Title: Octulose 8-phosphate

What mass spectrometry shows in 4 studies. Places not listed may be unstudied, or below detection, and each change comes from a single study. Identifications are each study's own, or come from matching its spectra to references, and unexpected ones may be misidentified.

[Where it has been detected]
• cultured cells (Saccharomyces cerevisiae): 2 studies
• liver (Mus musculus): 1 study
• cultured cells (Trypanosoma brucei brucei): 1 study

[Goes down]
• 15 h methionine removal vs 0 h (methionine-supplemented) — met6 knockout Saccharomyces cerevisiae CEN.PK cells — 2.3x (n=3)